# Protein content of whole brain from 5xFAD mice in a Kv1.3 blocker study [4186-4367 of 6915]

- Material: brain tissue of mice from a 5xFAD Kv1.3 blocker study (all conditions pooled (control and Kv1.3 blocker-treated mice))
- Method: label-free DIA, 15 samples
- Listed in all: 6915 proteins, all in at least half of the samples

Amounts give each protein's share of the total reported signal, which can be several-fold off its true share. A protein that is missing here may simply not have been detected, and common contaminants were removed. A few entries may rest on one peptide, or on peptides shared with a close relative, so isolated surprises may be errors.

Nucleosome assembly protein 1-like 2 (Nap1l2): 11 ppm; Collagen alpha-1(IV) chain (Col4a1): 11 ppm, detected in 14 of 15; Sodium-coupled neutral amino acid symporter 2 (Slc38a2): 11 ppm; Chondroitin sulfate proteoglycan 4 (Cspg4): 11 ppm; Phospholipid scramblase 3 (Plscr3): 11 ppm; Prolyl 3-hydroxylase OGFOD1 (Ogfod1): 11 ppm; Extended synaptotagmin-2 (Esyt2): 11 ppm; DBIRD complex subunit ZNF326 (Znf326): 11 ppm; Activity-dependent neuroprotector homeobox protein (Adnp): 11 ppm; Acyl-CoA (8-3)-desaturase (Fads1): 11 ppm; Delta(14)-sterol reductase LBR (Lbr): 11 ppm; L-fucose kinase (Fcsk): 11 ppm; Coiled-coil domain-containing protein 85C (Ccdc85c): 11 ppm; Inter-alpha-trypsin inhibitor heavy chain H3 (Itih3): 11 ppm; Perilipin-4 (Plin4): 11 ppm; U4/U6 small nuclear ribonucleoprotein Prp31 (Prpf31): 11 ppm; Guanine nucleotide exchange protein SMCR8 (Smcr8): 11 ppm; Junction plakoglobin (Jup): 11 ppm; Zinc transporter 7 (Slc30a7): 11 ppm, detected in 13 of 15; Tetratricopeptide repeat protein 39C (Ttc39c): 11 ppm; Zinc finger CCCH domain-containing protein 15 (Zc3h15): 11 ppm; Histamine H1 receptor (Hrh1): 11 ppm; Pre-B-cell leukemia transcription factor-interacting protein 1 (Pbxip1): 11 ppm; Ragulator complex protein LAMTOR2 (Lamtor2): 11 ppm; Acid-sensing ion channel 1 (Asic1): 11 ppm; Exostosin-like 2 (Extl2): 11 ppm; Transcription elongation factor SPT6 (Supt6h): 11 ppm; Noncompact myelin-associated protein (Ncmap): 11 ppm; Netrin-G2 (Ntng2): 11 ppm; Pre-mRNA-splicing factor SPF27 (Bcas2): 11 ppm.
Tubulin-specific chaperone cofactor E-like protein (Tbcel): 11 ppm; Cytochrome P450 2D26 (Cyp2d26): 11 ppm, detected in 13 of 15; Calcium/calmodulin-dependent protein kinase II inhibitor 1 (Camk2n1): 11 ppm; ADP-ribosylation factor GTPase-activating protein 3 (Arfgap3): 11 ppm; N-acylneuraminate-9-phosphatase (Nanp): 11 ppm; Mast/stem cell growth factor receptor Kit (Kit): 11 ppm; SWI/SNF-related matrix-associated actin-dependent regulator of chromatin subfamily B member 1 (Smarcb1): 11 ppm, detected in 13 of 15; DDRGK domain-containing protein 1 (Ddrgk1): 11 ppm; Mitochondrial import inner membrane translocase subunit Tim17-B (Timm17b): 11 ppm; Translocon-associated protein subunit gamma (Ssr3): 11 ppm; Protein disulfide isomerase Creld2 (Creld2): 11 ppm; Ubiquitin-conjugating enzyme E2 H (Ube2h): 11 ppm; Large ribosomal subunit protein mL48 (Mrpl48): 11 ppm; Calcium-binding protein 1 (Cabp1): 10 ppm; Protein SPMIP7 (Spmip7): 10 ppm; Serine/arginine repetitive matrix protein 1 (Srrm1): 10 ppm; AT-rich interactive domain-containing protein 1B (Arid1b): 10 ppm; G protein-coupled receptor kinase 6 (Grk6): 10 ppm; Large ribosomal subunit protein uL1m (Mrpl1): 10 ppm; Phosphopentomutase (Pgm2): 10 ppm; Rab-3A-interacting protein (Rab3ip): 10 ppm; Small ribosomal subunit protein uS11m (Mrps11): 10 ppm; Neuropilin-2 (Nrp2): 10 ppm; Ubiquitin carboxyl-terminal hydrolase 30 (Usp30): 10 ppm; Galectin-3-binding protein (Lgals3bp): 10 ppm; Diphthine--ammonia ligase (Dph6): 10 ppm; TOX high mobility group box family member 4 (Tox4): 10 ppm; Histone-lysine N-methyltransferase SMYD3 (Smyd3): 10 ppm; Paladin (Pald1): 10 ppm; Eukaryotic translation initiation factor 4E-binding protein 2 (Eif4ebp2): 10 ppm.
Sugar phosphate exchanger 3 (Slc37a3): 10 ppm; Stromal cell-derived factor 2 (Sdf2): 10 ppm; Leucine-rich repeat and transmembrane domain-containing protein 2 (Lrtm2): 10 ppm; Protein LSM14 homolog B (Lsm14b): 10 ppm; Ethanolamine kinase 1 (Etnk1): 10 ppm; E3 ubiquitin-protein ligase Praja-1 (Pja1): 10 ppm; Tyrosine-protein kinase CSK (Csk): 10 ppm; Protein canopy homolog 4 (Cnpy4): 10 ppm; Adherens junction-associated protein 1 (Ajap1): 10 ppm; Alpha-methylacyl-CoA racemase (Amacr): 10 ppm; 2-hydroxyacyl-CoA lyase 2 (Ilvbl): 10 ppm; Protocadherin Fat 3 (Fat3): 10 ppm; Myosin-11 (Myh11): 10 ppm; BH3-interacting domain death agonist (Bid): 10 ppm; Magnesium transporter NIPA1 (Nipa1): 10 ppm; Polymerase delta-interacting protein 2 (Poldip2): 10 ppm; Cationic amino acid transporter 2 (Slc7a2): 10 ppm, detected in 14 of 15; F-box-like/WD repeat-containing protein TBL1XR1 (Tbl1xr1): 10 ppm; Protein phosphatase 1 regulatory subunit 3F (Ppp1r3f): 10 ppm; Asc-type amino acid transporter 1 (Slc7a10): 10 ppm, detected in 13 of 15; YjeF N-terminal domain-containing protein 3 (Yjefn3): 10 ppm; Myocyte-specific enhancer factor 2C (Mef2c): 10 ppm; Transmembrane protein 143 (Tmem143): 10 ppm; Protein SERAC1 (Serac1): 10 ppm; Serine protease inhibitor A3K (Serpina3k): 10 ppm, detected in 11 of 15; Thialysine N-epsilon-acetyltransferase (Sat2): 10 ppm, detected in 12 of 15; D-ribitol-5-phosphate cytidylyltransferase (Crppa): 10 ppm; Tetratricopeptide repeat protein 9C (Ttc9c): 10 ppm; DNA-directed RNA polymerase II subunit RPB7 (Polr2g): 10 ppm; RUS family member 1 (Rusf1): 10 ppm.
Protein dispatched homolog 2 (Disp2): 10 ppm; Serine/threonine-protein kinase Nek7 (Nek7): 10 ppm; GDP-D-glucose phosphorylase 1 (Gdpgp1): 10 ppm; Microsomal glutathione S-transferase 1 (Mgst1): 10 ppm; Aftiphilin (Aftph): 10 ppm; Stromal interaction molecule 2 (Stim2): 10 ppm; Metallo-beta-lactamase domain-containing protein 1 (Mblac1): 10 ppm; Dolichol-phosphate mannosyltransferase subunit 3 (Dpm3): 10 ppm; Oxysterol-binding protein-related protein 9 (Osbpl9): 10 ppm; Bis(5'-adenosyl)-triphosphatase enpp4 (Enpp4): 10 ppm; 7-dehydrocholesterol reductase (Dhcr7): 10 ppm; Rho GTPase-activating protein 17 (Arhgap17): 10 ppm; Actin-binding protein WASF2 (Wasf2): 10 ppm; Alpha-parvin (Parva): 9.9 ppm; Methylthioribose-1-phosphate isomerase (Mri1): 9.9 ppm; Centromere/kinetochore protein zw10 homolog (Zw10): 9.9 ppm; Set1/Ash2 histone methyltransferase complex subunit ASH2 (Ash2l): 9.9 ppm; Rabenosyn-5 (Rbsn): 9.9 ppm; H/ACA ribonucleoprotein complex subunit 2 (Nhp2): 9.9 ppm; H/ACA ribonucleoprotein complex subunit 1 (Gar1): 9.9 ppm; Complex III assembly factor LYRM7 (Lyrm7): 9.9 ppm; Protein angel homolog 2 (Angel2): 9.9 ppm; Acidic fibroblast growth factor intracellular-binding protein (Fibp): 9.9 ppm; Mitochondrial inner membrane protein OXA1L (Oxa1l): 9.9 ppm; Coiled-coil domain-containing protein 43 (Ccdc43): 9.9 ppm; Syntaxin-4 (Stx4): 9.8 ppm; Peroxisomal N(1)-acetyl-spermine/spermidine oxidase (Paox): 9.8 ppm; Serine/threonine-protein kinase 25 (Stk25): 9.8 ppm; Deoxyribonuclease TATDN1 (Tatdn1): 9.8 ppm; Excitatory amino acid transporter 3 (Slc1a1): 9.8 ppm.
ATP-binding cassette sub-family A member 2 (Abca2): 9.8 ppm; EH domain-containing protein 2 (Ehd2): 9.8 ppm; FGFR1 oncogene partner 2 homolog (Fgfr1op2): 9.8 ppm; Kazrin (Kazn): 9.8 ppm; Multiple PDZ domain protein (Mpdz): 9.8 ppm; Hematopoietic lineage cell-specific protein (Hcls1): 9.7 ppm; Ribosome quality control complex subunit TCF25 (Tcf25): 9.7 ppm; Mitochondrial inner membrane m-AAA protease component paraplegin (Spg7): 9.7 ppm; Prickle-like protein 1 (Prickle1): 9.7 ppm; Reticulon-4 receptor-like 1 (Rtn4rl1): 9.7 ppm; Serine/threonine-protein kinase 4 (Stk4): 9.7 ppm; Consortin (Cnst): 9.7 ppm; Myosin-7 (Myh7): 9.7 ppm, detected in 14 of 15; H(+)/Cl(-) exchange transporter 4 (Clcn4): 9.7 ppm; Cytosolic arginine sensor for mTORC1 subunit 2 (Castor2): 9.7 ppm; Apoptosis-associated speck-like protein containing a CARD (Pycard): 9.7 ppm; Lipopolysaccharide-responsive and beige-like anchor protein (Lrba): 9.7 ppm; Leucine-rich repeat and fibronectin type-III domain-containing protein 5 (Lrfn5): 9.7 ppm; Small ribosomal subunit protein mS31 (Mrps31): 9.7 ppm; Thymocyte nuclear protein 1 (Thyn1): 9.7 ppm; Rho guanine nucleotide exchange factor 10 (Arhgef10): 9.7 ppm; EH domain-binding protein 1 (Ehbp1): 9.7 ppm; CD151 antigen (Cd151): 9.7 ppm; Ubiquitin carboxyl-terminal hydrolase 25 (Usp25): 9.7 ppm, detected in 14 of 15; Integrin alpha-5 (Itga5): 9.7 ppm, detected in 12 of 15; Fibroblast growth factor 13 (Fgf13): 9.6 ppm; NAD(P)H dehydrogenase [quinone] 1 (Nqo1): 9.6 ppm; Ubiquitin-conjugating enzyme E2 B (Ube2b): 9.6 ppm; Cleavage and polyadenylation specificity factor subunit 7 (Cpsf7): 9.6 ppm; NAD-dependent protein deacetylase sirtuin-3 (Sirt3): 9.6 ppm.
Sodium channel protein type 8 subunit alpha (Scn8a): 9.6 ppm; Zinc transporter ZIP12 (Slc39a12): 9.6 ppm, detected in 14 of 15; Ran-binding protein 6 (Ranbp6): 9.6 ppm; Uracil phosphoribosyltransferase homolog (Uprt): 9.6 ppm; CCN family member 3 (Ccn3): 9.6 ppm; Cytoplasmic dynein 2 heavy chain 1 (Dync2h1): 9.6 ppm; Stromal cell-derived factor 2-like protein 1 (Sdf2l1): 9.6 ppm; Solute carrier family 12 member 9 (Slc12a9): 9.5 ppm; Cytochrome P450 2D11 (Cyp2d11): 9.5 ppm; Regulator of G-protein signaling 8 (Rgs8): 9.5 ppm; Rho GTPase-activating protein 12 (Arhgap12): 9.5 ppm; Attractin (Atrn): 9.5 ppm; Anillin (Anln): 9.5 ppm; Bcl-2-like protein 2 (Bcl2l2): 9.5 ppm; E3 ubiquitin-protein ligase BRE1B (Rnf40): 9.5 ppm; Protein FAM13C (Fam13c): 9.5 ppm; Nitric oxide synthase-interacting protein (Nosip): 9.5 ppm; Centrosomal protein of 95 kDa (Cep95): 9.4 ppm, detected in 8 of 15; Zinc finger protein ubi-d4 (Dpf2): 9.4 ppm; Protein transport protein Sec16A (Sec16a): 9.4 ppm; YY1-associated factor 2 (Yaf2): 9.4 ppm; Amyloid beta A4 precursor protein-binding family B member 1-interacting protein (Apbb1ip): 9.4 ppm; DnaJ homolog subfamily C member 3 (Dnajc3): 9.4 ppm; Fasciculation and elongation protein zeta-1 (Fez1): 9.4 ppm; Protein FAM117B (Fam117b): 9.4 ppm; Protein phosphatase 1 regulatory inhibitor subunit 16B (Ppp1r16b): 9.4 ppm; tRNA (34-2'-O)-methyltransferase regulator WDR6 (Wdr6): 9.3 ppm; Rho-related GTP-binding protein RhoF (Rhof): 9.3 ppm; Reticulophagy regulator 3 (Retreg3): 9.3 ppm; Sorting nexin-7 (Snx7): 9.3 ppm.
G protein-activated inward rectifier potassium channel 2 (Kcnj6): 9.3 ppm; Activity-regulated cytoskeleton-associated protein (Arc): 9.3 ppm.